Cytokine-like nuclear factor N-PAC (Ndf), Drosophila melanogaster

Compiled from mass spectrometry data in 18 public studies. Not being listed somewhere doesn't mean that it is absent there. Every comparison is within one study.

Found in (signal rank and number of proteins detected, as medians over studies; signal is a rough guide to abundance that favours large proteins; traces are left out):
S2R+ cells	#430 of 4200 (1 study)
S2 cells (Drosophila melanogaster with Cricket paralysis virus)	#400 of 1400 (1 study)
S2 cells	#410 of 1400 (1 study)
head	#830 of 5300 (3 studies, 500 to 1200)
midgut	#740 of 2400 (1 study)
larva	#1700 of 5100 (2 studies)
prepupa	#2100 of 6900 (1 study)
flight muscle	#1200 of 2200 (1 study)
testis	#2000 of 5700 (1 study)

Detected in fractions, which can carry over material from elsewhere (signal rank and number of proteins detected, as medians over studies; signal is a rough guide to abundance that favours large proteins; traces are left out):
Kc167 cells, nucleus	#17 of 3600 (1 study)
ovarian somatic cells, chromatin	#41 of 690 (1 study)
L2-4 cells, chromatin	#130 of 3400 (1 study)
embryo, nuclear matrix	#120 of 1300 (1 study)
L2-4 cells, soluble nuclear extract	#240 of 3800 (1 study)
embryo, nucleus	#380 of 3600 (1 study)
L2-4 cells, final pellet	#370 of 3300 (1 study)
S2 cells, lipid droplets	#450 of 4100 (1 study)
brain, mitochondria	#540 of 2000 (1 study)

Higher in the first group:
P. entomophila infection (16 h) vs uninfected [dissected guts of adult female Drosophila melanogaster]: 1.5-fold (n=5)
0 h RPF vs -4 h RPF [midguts of w1118 Drosophila melanogaster animals]: 1.5-fold (n=4)